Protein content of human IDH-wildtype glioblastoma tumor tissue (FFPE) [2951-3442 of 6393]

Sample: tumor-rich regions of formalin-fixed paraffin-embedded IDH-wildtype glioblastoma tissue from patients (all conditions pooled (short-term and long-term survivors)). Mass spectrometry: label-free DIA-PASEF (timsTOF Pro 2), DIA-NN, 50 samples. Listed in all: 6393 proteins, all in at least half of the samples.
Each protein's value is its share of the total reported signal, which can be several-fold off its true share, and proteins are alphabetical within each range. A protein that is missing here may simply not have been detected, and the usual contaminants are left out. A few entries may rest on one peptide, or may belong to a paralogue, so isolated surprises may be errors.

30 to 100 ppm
  2022-09-15
  AAMDC Mth938 domain-containing protein
  ABCB6 ATP-binding cassette sub-family B member 6
  ABHD4 (Lyso)-N-acylphosphatidylethanolamine lipase
  ABR Active breakpoint cluster region-related protein
  ACADSB Short/branched chain specific acyl-CoA dehydrogenase, mitochondrial
  ACOT1 Acyl-coenzyme A thioesterase 1
  ACSBG1 Long-chain-fatty-acid--CoA ligase ACSBG1
  ACSF2 Medium-chain acyl-CoA ligase ACSF2, mitochondrial
  ACY1 Aminoacylase-1
  ACYP1 Acylphosphatase-1
  ADAM17 Disintegrin and metalloproteinase domain-containing protein 17
  ADCK3
  ADPGK ADP-dependent glucokinase
  ADRM1 Proteasomal ubiquitin receptor ADRM1
  AGFG1 Arf-GAP domain and FG repeat-containing protein 1
  AIF1L Allograft inflammatory factor 1-like
  AKAP2
  AKT1 RAC-alpha serine/threonine-protein kinase
  ALG1 Chitobiosyldiphosphodolichol beta-mannosyltransferase
  ANK3 Ankyrin-3
  ANKIB1 Ankyrin repeat and IBR domain-containing protein 1
  AP1S1 AP-1 complex subunit sigma-1A
  AP3B2 AP-3 complex subunit beta-2
  AP3M1 AP-3 complex subunit mu-1
  APOC2 Apolipoprotein C-II
  APOL1 Apolipoprotein L1
  AQR RNA helicase aquarius
  ARHGAP25 Rho GTPase-activating protein 25
  ARHGEF12 Rho guanine nucleotide exchange factor 12
  ARHGEF40 Rho guanine nucleotide exchange factor 40
  ARHGEF7 Rho guanine nucleotide exchange factor 7
  ASAP3 Arf-GAP with SH3 domain, ANK repeat and PH domain-containing protein 3
  ASCC3 Activating signal cointegrator 1 complex subunit 3
  ASH2L Set1/Ash2 histone methyltransferase complex subunit ASH2
  ASPSCR1 Tether containing UBX domain for GLUT4
  ATL2 Atlastin-2
  ATP6V0D2 V-type proton ATPase subunit d 2
  ATP8A1 Phospholipid-transporting ATPase IA
  AUH Methylglutaconyl-CoA hydratase, mitochondrial
  AVL9 Late secretory pathway protein AVL9 homolog
  B3GNT1
  BAALC Brain and acute leukemia cytoplasmic protein
  BAG5 BAG family molecular chaperone regulator 5
  BAZ1B Tyrosine-protein kinase BAZ1B
  BCAR1 Breast cancer anti-estrogen resistance protein 1
  BCAS1 Breast carcinoma-amplified sequence 1
  BCHE Cholinesterase
  BCKDK Branched-chain alpha-ketoacid dehydrogenase kinase
  BCL2L1 Bcl-2-like protein 1
  BCS1L Mitochondrial chaperone BCS1
  BLOC1S3 Biogenesis of lysosome-related organelles complex 1 subunit 3
  BMP2K BMP-2-inducible protein kinase
  BNIP1 Vesicle transport protein SEC20
  BPHL Serine hydrolase BPHL
  BPI Bactericidal permeability-increasing protein
  BRCC3 Lys-63-specific deubiquitinase BRCC36
  BRIX1 Ribosome biogenesis protein BRX1 homolog
  BYSL Bystin
  C12orf23
  C12orf57 Protein C10
  C16orf80
  C17orf62
  C19orf25 UPF0449 protein C19orf25
  C19orf53 Leydig cell tumor 10 kDa protein homolog
  C1QTNF5 Complement C1q tumor necrosis factor-related protein 5
  C1R Complement C1r subcomponent
  C5AR1 C5a anaphylatoxin chemotactic receptor 1
  C6 Complement component C6
  CACHD1 VWFA and cache domain-containing protein 1
  CAMK1 Calcium/calmodulin-dependent protein kinase type 1
  CARKD
  CARS2 Probable cysteine--tRNA ligase, mitochondrial
  CBL E3 ubiquitin-protein ligase CBL
  CCDC6 Coiled-coil domain-containing protein 6
  CCNY Cyclin-Y
  CD2AP CD2-associated protein
  CD34 Hematopoietic progenitor cell antigen CD34
  CD99L2 CD99 antigen-like protein 2
  CDC42BPA Serine/threonine-protein kinase MRCK alpha
  CDC42BPB Serine/threonine-protein kinase MRCK beta
  CDCA3 Cell division cycle-associated protein 3
  CDK2 Cyclin-dependent kinase 2
  CDK4 Cyclin-dependent kinase 4
  CDKN1B Cyclin-dependent kinase inhibitor 1B
  CERS2 Ceramide synthase 2
  CHI3L2 Chitinase-3-like protein 2
  CHID1 Chitinase domain-containing protein 1
  CHMP1B Charged multivesicular body protein 1b
  CHN1 N-chimaerin
  CHP1 Calcineurin B homologous protein 1
  CLCN7 H(+)/Cl(-) exchange transporter 7
  CLN6 Ceroid-lipofuscinosis neuronal protein 6
  CLPX ATP-dependent clpX-like chaperone, mitochondrial
  CNOT3 CCR4-NOT transcription complex subunit 3
  COG3 Conserved oligomeric Golgi complex subunit 3
  COG5 Conserved oligomeric Golgi complex subunit 5
  COL5A3 Collagen alpha-3(V) chain
  COMMD5 COMM domain-containing protein 5
  COQ10B Coenzyme Q-binding protein COQ10 homolog B, mitochondrial
  COQ6 Ubiquinone biosynthesis monooxygenase COQ6, mitochondrial
  COQ9 Ubiquinone biosynthesis protein COQ9, mitochondrial
  CPD Carboxypeptidase D
  CPLX1 Complexin-1
  CPM Carboxypeptidase M
  CPPED1 Serine/threonine-protein phosphatase CPPED1
  CPSF1 Cleavage and polyadenylation specificity factor subunit 1
  CPT1C Palmitoyl thioesterase CPT1C
  CROT Peroxisomal carnitine O-octanoyltransferase
  CRTAP Cartilage-associated protein
  CRTC1 CREB-regulated transcription coactivator 1
  CSTF1 Cleavage stimulation factor subunit 1
  CTAGE5
  CTR9 RNA polymerase-associated protein CTR9 homolog
  CUL4A Cullin-4A
  CUL4B Cullin-4B
  CXADR Coxsackievirus and adenovirus receptor
  CYP27A1 Sterol 26-hydroxylase, mitochondrial
  CYSTM1 Cysteine-rich and transmembrane domain-containing protein 1
  DAZAP1 DAZ-associated protein 1
  DBT Lipoamide acyltransferase component of branched-chain alpha-keto acid dehydrogenase complex, mitochondrial
  DCAF7 DDB1- and CUL4-associated factor 7
  DCAF8 DDB1- and CUL4-associated factor 8
  DCK Deoxycytidine kinase
  DCTPP1 dCTP pyrophosphatase 1
  DDI2 Protein DDI1 homolog 2
  DDX27 Probable ATP-dependent RNA helicase DDX27
  DIS3L2 DIS3-like exonuclease 2
  DLG4 Disks large homolog 4
  DMXL2 DmX-like protein 2
  DNAH11 Dynein axonemal heavy chain 11
  DNAJC10 DnaJ homolog subfamily C member 10
  DNAJC3 DnaJ homolog subfamily C member 3
  DNAJC6 Auxilin
  DNAJC7 DnaJ homolog subfamily C member 7
  DPM3 Dolichol-phosphate mannosyltransferase subunit 3
  DPP9 Dipeptidyl peptidase 9
  DPY30 Protein dpy-30 homolog
  DUSP12 Dual specificity protein phosphatase 12
  DUSP23 Dual specificity protein phosphatase 23
  EIF2AK4 eIF-2-alpha kinase GCN2
  EIF2B1 Translation initiation factor eIF2B subunit alpha
  EIF2B3 Translation initiation factor eIF2B subunit gamma
  ELAVL3 ELAV-like protein 3
  ELMO1 Engulfment and cell motility protein 1
  ELMSAN1
  EMC3 ER membrane protein complex subunit 3
  EMG1 Ribosomal RNA small subunit methyltransferase NEP1
  EMILIN2 EMILIN-2
  EML3 Echinoderm microtubule-associated protein-like 3
  ENTPD2 Ectonucleoside triphosphate diphosphohydrolase 2
  EPS8 Epidermal growth factor receptor kinase substrate 8
  ERAP2 Endoplasmic reticulum aminopeptidase 2
  ERC1 ELKS/Rab6-interacting/CAST family member 1
  EXD2 Exonuclease 3'-5' domain-containing protein 2
  EXD3 Exonuclease mut-7 homolog
  EXOG Nuclease EXOG, mitochondrial
  EXOSC2 Exosome complex component RRP4
  FAM120B Constitutive coactivator of peroxisome proliferator-activated receptor gamma
  FAM3C Protein FAM3C
  FAM49A
  FAM96B
  FBXL18 F-box/LRR-repeat protein 18
  FBXL20 F-box/LRR-repeat protein 20
  FIBP Acidic fibroblast growth factor intracellular-binding protein
  FMR1 Fragile X messenger ribonucleoprotein 1
  FPR1 fMet-Leu-Phe receptor
  FTSJ3 pre-rRNA 2'-O-ribose RNA methyltransferase FTSJ3
  FXR2 RNA-binding protein FXR2
  FYCO1 FYVE and coiled-coil domain-containing protein 1
  GALK2 N-acetylgalactosamine kinase
  GAS7 Growth arrest-specific protein 7
  GATAD2A Transcriptional repressor p66-alpha
  GATAD2B Transcriptional repressor p66-beta
  GCLM Glutamate--cysteine ligase regulatory subunit
  GEMIN5 Gem-associated protein 5
  GET4 Golgi to ER traffic protein 4 homolog
  GGCX Vitamin K-dependent gamma-carboxylase
  GIGYF2 GRB10-interacting GYF protein 2
  GLDC Glycine dehydrogenase (decarboxylating), mitochondrial
  GLRX5 Glutaredoxin-related protein 5, mitochondrial
  GM2A Ganglioside GM2 activator
  GMPR2 GMP reductase 2
  GNA12 Guanine nucleotide-binding protein subunit alpha-12
  GNPDA2 Glucosamine-6-phosphate deaminase 2
  GOLGA2 Golgin subfamily A member 2
  GPX3 Glutathione peroxidase 3
  GRIA2 Glutamate receptor 2
  GRIPAP1 GRIP1-associated protein 1
  GRWD1 Glutamate-rich WD repeat-containing protein 1
  GSDMD Gasdermin-D
  GSK3A Glycogen synthase kinase-3 alpha
  GTF2A1 Transcription initiation factor IIA subunit 1
  GTF2B Transcription initiation factor IIB
  HBG2 Hemoglobin subunit gamma-2
  HDGFRP2
  HDGFRP3
  HDHD1
  HEATR1 HEAT repeat-containing protein 1
  HEBP2 Heme-binding protein 2
  HIST1H2BA
  HLA-DQB1 HLA class II histocompatibility antigen, DQ beta 1 chain
  HOOK3 Protein Hook homolog 3
  HSD17B11 Estradiol 17-beta-dehydrogenase 11
  HSPA12B Heat shock 70 kDa protein 12B
  HTRA2 Serine protease HTRA2, mitochondrial
  IDI1 Isopentenyl-diphosphate Delta-isomerase 1
  IFIT1 Antiviral innate immune response effector IFIT1
  IFIT3 Interferon-induced protein with tetratricopeptide repeats 3
  IFT140 Intraflagellar transport protein 140 homolog
  IGF2BP3 Insulin-like growth factor 2 mRNA-binding protein 3
  IGFBP3 Insulin-like growth factor-binding protein 3
  IK Protein Red
  IKBKB Inhibitor of nuclear factor kappa-B kinase subunit beta
  IPO8 Importin-8
  ITSN1 Intersectin-1
  KCNAB2 Voltage-gated potassium channel subunit beta-2
  KDM1A Lysine-specific histone demethylase 1A
  KIDINS220 Kinase D-interacting substrate of 220 kDa
  KIF21A Kinesin-like protein KIF21A
  KIF3A Kinesin-like protein KIF3A
  LBP Lipopolysaccharide-binding protein
  LOH12CR1
  LPCAT3 Lysophospholipid acyltransferase 5
  LRRC8A Volume-regulated anion channel subunit LRRC8A
  LSG1 Large subunit GTPase 1 homolog
  MAL2 Protein MAL2
  MEA1 Male-enhanced antigen 1
  MESDC2
  METAP2 Methionine aminopeptidase 2
  METTL13 eEF1A lysine and N-terminal methyltransferase
  MFF Mitochondrial fission factor
  MFSD1 Lysosomal dipeptide transporter MFSD1
  MGAT1 Alpha-1,3-mannosyl-glycoprotein 2-beta-N-acetylglucosaminyltransferase
  MIEN1 Migration and invasion enhancer 1
  MIOS GATOR2 complex protein MIOS
  MLLT11 Protein AF1q
  MRPL13 Large ribosomal subunit protein uL13m
  MRPL19 Large ribosomal subunit protein bL19m
  MRPL23 Large ribosomal subunit protein uL23m
  MRPL39 Large ribosomal subunit protein mL39
  MRPL44 Large ribosomal subunit protein mL44
  MRPL47 Large ribosomal subunit protein uL29m
  MRPS11 Small ribosomal subunit protein uS11m
  MRPS18B Small ribosomal subunit protein mS40
  MRPS22 Small ribosomal subunit protein mS22
  MRPS23 Small ribosomal subunit protein mS23
  MRPS27 Small ribosomal subunit protein mS27
  MRPS35 Small ribosomal subunit protein mS35
  MRPS7 Small ribosomal subunit protein uS7m
  MRPS9 Small ribosomal subunit protein uS9m
  MSH2 DNA mismatch repair protein Msh2
  MSLN Mesothelin
  MSTO1 Protein misato homolog 1
  MT-ND2 NADH-ubiquinone oxidoreductase chain 2
  MTA1 Metastasis-associated protein MTA1
  MTAP S-methyl-5'-thioadenosine phosphorylase
  MTM1 Myotubularin
  MTSS1L
  MTX1 Metaxin-1
  MTX2 Metaxin-2
  MTX3 Metaxin-3
  MVB12A Multivesicular body subunit 12A
  MYBBP1A Myb-binding protein 1A
  MYO1B Unconventional myosin-Ib
  MYO1E Unconventional myosin-Ie
  MYO1G Unconventional myosin-Ig
  NAA25 N-alpha-acetyltransferase 25, NatB auxiliary subunit
  NACAD NAC-alpha domain-containing protein 1
  NAGA Alpha-N-acetylgalactosaminidase
  NAT8L N-acetylaspartate synthetase
  NBN Nibrin
  NCBP2 Nuclear cap-binding protein subunit 2
  NCF4 Neutrophil cytosol factor 4
  NCKAP1L Nck-associated protein 1-like
  NDUFA12 NADH dehydrogenase [ubiquinone] 1 alpha subcomplex subunit 12
  NDUFAF3 NADH dehydrogenase [ubiquinone] 1 alpha subcomplex assembly factor 3
  NDUFV3 NADH dehydrogenase [ubiquinone] flavoprotein 3, mitochondrial
  NEGR1 Neuronal growth regulator 1
  NEMF Ribosome quality control complex subunit NEMF
  NF1 Neurofibromin
  NFIX Nuclear factor 1 X-type
  NFU1 NFU1 iron-sulfur cluster scaffold homolog, mitochondrial
  NMRAL1 NmrA-like family domain-containing protein 1
  NOP9 Nucleolar protein 9
  NOVA1 RNA-binding protein Nova-1
  NPC2 NPC intracellular cholesterol transporter 2
  NPLOC4 Nuclear protein localization protein 4 homolog
  NPTX1 Neuronal pentraxin-1
  NR2E1 Nuclear receptor subfamily 2 group E member 1
  NRBP1 Nuclear receptor-binding protein
  NRBP2 Nuclear receptor-binding protein 2
  NRD1
  NTF3 Neurotrophin-3
  NUFIP2 FMR1-interacting protein NUFIP2
  NUMB Protein numb homolog
  NUMBL Numb-like protein
  NUP160 Nuclear pore complex protein Nup160
  NUP188 Nucleoporin NUP188
  NUP35 Nucleoporin NUP35
  NUP43 Nucleoporin Nup43
  NUP50 Nuclear pore complex protein Nup50
  OCIAD2 OCIA domain-containing protein 2
  OCRL Inositol polyphosphate 5-phosphatase OCRL
  OLFML2B Olfactomedin-like protein 2B
  OPCML Opioid-binding protein/cell adhesion molecule
  OS9 Protein OS-9
  OSBP Oxysterol-binding protein 1
  OXA1L Mitochondrial inner membrane protein OXA1L
  P2RX7 P2X purinoceptor 7
  P4HA2 Prolyl 4-hydroxylase subunit alpha-2
  PALD1 Paladin
  PCOLCE Procollagen C-endopeptidase enhancer 1
  PDF Peptide deformylase, mitochondrial
  PDGFRB Platelet-derived growth factor receptor beta
  PDHX Pyruvate dehydrogenase protein X component, mitochondrial
  PDIA5 Protein disulfide-isomerase A5
  PDK3 [Pyruvate dehydrogenase (acetyl-transferring)] kinase isozyme 3, mitochondrial
  PDXDC1 Pyridoxal-dependent decarboxylase domain-containing protein 1
  PELP1 Proline-, glutamic acid- and leucine-rich protein 1
  PEX11B Peroxisomal membrane protein 11B
  PEX5 Peroxisomal targeting signal 1 receptor
  PFDN5 Prefoldin subunit 5
  PGAP1 GPI inositol-deacylase
  PHF2 Lysine-specific demethylase PHF2
  PHKB Phosphorylase b kinase regulatory subunit beta
  PHPT1 14 kDa phosphohistidine phosphatase
  PI4KB Phosphatidylinositol 4-kinase beta
  PIGO GPI ethanolamine phosphate transferase 3, catalytic subunit
  PIGT GPI-anchor transamidase component PIGT
  PIK3C3 Phosphatidylinositol 3-kinase catalytic subunit type 3
  PIK3R1 Phosphatidylinositol 3-kinase regulatory subunit alpha
  PIK3R4 Phosphoinositide 3-kinase regulatory subunit 4
  PIP4K2B Phosphatidylinositol 5-phosphate 4-kinase type-2 beta
  PIP5K1C Phosphatidylinositol 4-phosphate 5-kinase type-1 gamma
  PLEKHB1 Pleckstrin homology domain-containing family B member 1
  PLSCR1 Phospholipid scramblase 1
  PNKP Bifunctional polynucleotide phosphatase/kinase
  PNPLA8 Calcium-independent phospholipase A2-gamma
  POLR1C DNA-directed RNA polymerases I and III subunit RPAC1
  POLR2A DNA-directed RNA polymerase II subunit RPB1
  PON3 Serum paraoxonase/lactonase 3
  PPM1F Protein phosphatase 1F
  PPP1R21 Protein phosphatase 1 regulatory subunit 21
  PPP2R5B Serine/threonine-protein phosphatase 2A 56 kDa regulatory subunit beta isoform
  PPP4R1 Serine/threonine-protein phosphatase 4 regulatory subunit 1
  PRPF38B Pre-mRNA-splicing factor 38B
  PRPF4 U4/U6 small nuclear ribonucleoprotein Prp4
  PRUNE
  PTCD3 Small ribosomal subunit protein mS39
  PTK2B Protein-tyrosine kinase 2-beta
  PTPRE Receptor-type tyrosine-protein phosphatase epsilon
  PTPRJ Receptor-type tyrosine-protein phosphatase eta
  PYCARD Apoptosis-associated speck-like protein containing a CARD
  R3HCC1 R3H and coiled-coil domain-containing protein 1
  RAB32 Ras-related protein Rab-32
  RAB39A Ras-related protein Rab-39A
  RAB39B Ras-related protein Rab-39B
  RAB7L1
  RABGAP1 Rab GTPase-activating protein 1
  RAC2 Ras-related C3 botulinum toxin substrate 2
  RAC3 Ras-related C3 botulinum toxin substrate 3
  RAD21 Double-strand-break repair protein rad21 homolog
  RANBP10 Ran-binding protein 10
  RANBP9 Ran-binding protein 9
  RAP1A Ras-related protein Rap-1A
  RAP1B Ras-related protein Rap-1b
  RAPGEF2 Rap guanine nucleotide exchange factor 2
  RBBP4 Histone-binding protein RBBP4
  RBBP9 Serine hydrolase RBBP9
  RBM17 Splicing factor 45
  RDH13 Retinol dehydrogenase 13
  RENBP N-acylglucosamine 2-epimerase
  RETSAT All-trans-retinol 13,14-reductase
  RFC4 Replication factor C subunit 4
  RGL2 Ral guanine nucleotide dissociation stimulator-like 2
  RNASEH2C Ribonuclease H2 subunit C
  RNASET2 Ribonuclease T2
  RNF170 E3 ubiquitin-protein ligase RNF170
  ROCK1 Rho-associated protein kinase 1
  ROS1 Proto-oncogene tyrosine-protein kinase ROS
  RPGRIP1 X-linked retinitis pigmentosa GTPase regulator-interacting protein 1
  RPIA Ribose-5-phosphate isomerase
  RPL37A Large ribosomal subunit protein eL43
  RPS27 Small ribosomal subunit protein eS27
  RPS6KA3 Ribosomal protein S6 kinase alpha-3
  RRM1 Ribonucleoside-diphosphate reductase large subunit
  RUNX1 Runt-related transcription factor 1
  SART1 U4/U6.U5 tri-snRNP-associated protein 1
  SAT2 Thialysine N-epsilon-acetyltransferase
  SBF2 Myotubularin-related protein 13
  SCLY Selenocysteine lyase
  SEC11A Signal peptidase complex catalytic subunit SEC11A
  SEC13 Protein SEC13 homolog
  SEC23B Protein transport protein Sec23B
  SEC62 Translocation protein SEC62
  SESN2 Sestrin-2
  SGIP1 SH3-containing GRB2-like protein 3-interacting protein 1
  SIPA1L2 Signal-induced proliferation-associated 1-like protein 2
  SIRPA Tyrosine-protein phosphatase non-receptor type substrate 1
  SLC15A2 Solute carrier family 15 member 2
  SLC16A1 Monocarboxylate transporter 1
  SLC17A7 Vesicular glutamate transporter 1
  SLC25A46 Mitochondrial outer membrane protein SLC25A46
  SLC27A3 Long-chain fatty acid transport protein 3
  SLC2A5 Solute carrier family 2, facilitated glucose transporter member 5
  SLC30A9 Proton-coupled zinc antiporter SLC30A9, mitochondrial
  SLC35B2 Adenosine 3'-phospho 5'-phosphosulfate transporter 1
  SLC38A3 Sodium-coupled neutral amino acid transporter 3
  SLC43A3 Equilibrative nucleobase transporter 1
  SLC7A5 Large neutral amino acids transporter small subunit 1
  SMPD1 Sphingomyelin phosphodiesterase
  SNAP29 Synaptosomal-associated protein 29
  SNRPB2 U2 small nuclear ribonucleoprotein B''
  SNX14 Sorting nexin-14
  SNX15 Sorting nexin-15
  SNX8 Sorting nexin-8
  SOGA1
  SORBS3 Vinexin
  SPAG9 C-Jun-amino-terminal kinase-interacting protein 4
  SPHK2 Sphingosine kinase 2
  SSFA2
  STAM Signal transducing adapter molecule 1
  STAMBP STAM-binding protein
  STK38 Serine/threonine-protein kinase 38
  STRIP1 Striatin-interacting protein 1
  STRN3 Striatin-3
  STX6 Syntaxin-6
  SUPT5H Transcription elongation factor SPT5
  SURF1 Surfeit locus protein 1
  SVIP Small VCP/p97-interacting protein
  SYMPK Symplekin
  SYTL1 Synaptotagmin-like protein 1
  TARSL2
  TBC1D23 TBC1 domain family member 23
  TBCC Tubulin-specific chaperone C
  TBCEL Tubulin-specific chaperone cofactor E-like protein
  TBL2 Transducin beta-like protein 2
  TBL3 Transducin beta-like protein 3
  TCOF1 Treacle protein
  TGFB2 Transforming growth factor beta-2 proprotein
  THTPA Thiamine-triphosphatase
  TIMM22 Mitochondrial import inner membrane translocase subunit Tim22
  TINAGL1 Tubulointerstitial nephritis antigen-like
  TMED2 Transmembrane emp24 domain-containing protein 2
  TMEM63A Mechanosensitive cation channel TMEM63A
  TNIK TRAF2 and NCK-interacting protein kinase
  TNPO2 Transportin-2
  TOMM5 Mitochondrial import receptor subunit TOM5 homolog
  TOR1A Torsin-1A
  TRAM1 Translocating chain-associated membrane protein 1
  TRAPPC13 Trafficking protein particle complex subunit 13
  TRIM56 E3 ubiquitin-protein ligase TRIM56
  TRIO Triple functional domain protein
  TRIP12 E3 ubiquitin-protein ligase TRIP12
  TRMT10C tRNA methyltransferase 10 homolog C
  TRNT1 CCA tRNA nucleotidyltransferase 1, mitochondrial
  TSR1 Pre-rRNA-processing protein TSR1 homolog
  TUBG1 Tubulin gamma-1 chain
  TUBGCP3 Gamma-tubulin complex component 3
  TXNRD2 Thioredoxin reductase 2, mitochondrial
  UBA5 Ubiquitin-like modifier-activating enzyme 5
  UBA7 Ubiquitin-like modifier-activating enzyme 7
  UBE2R2 Ubiquitin-conjugating enzyme E2 R2
  UBE2Z Ubiquitin-conjugating enzyme E2 Z
  UBE3A Ubiquitin-protein ligase E3A
  UBQLN4 Ubiquilin-4
  USMG5
  USP15 Ubiquitin carboxyl-terminal hydrolase 15
  USP19 Ubiquitin carboxyl-terminal hydrolase 19
  USP39 Ubiquitin carboxyl-terminal hydrolase 39
  VAMP7 Vesicle-associated membrane protein 7
  VAMP8 Vesicle-associated membrane protein 8
  VAV2 Guanine nucleotide exchange factor VAV2
  VCPIP1 Deubiquitinating protein VCPIP1
  VPS11 Vacuolar protein sorting-associated protein 11 homolog
  VPS36 Vacuolar protein-sorting-associated protein 36
  VPS8 Vacuolar protein sorting-associated protein 8 homolog
  WASF1 Actin-binding protein WASF1
  WDFY1 WD repeat and FYVE domain-containing protein 1
  WDR26 WD repeat-containing protein 26
  WDR43 WD repeat-containing protein 43
  WDR44 WD repeat-containing protein 44
  WDR48 WD repeat-containing protein 48
  WDR7 WD repeat-containing protein 7
  WLS Protein wntless homolog
  XAB2 Pre-mRNA-splicing factor SYF1
  XPO5 Exportin-5
  YIPF4 Protein YIPF4
  YIPF5 Protein YIPF5
  ZFAND1 AN1-type zinc finger protein 1
  ZFYVE19 Abscission/NoCut checkpoint regulator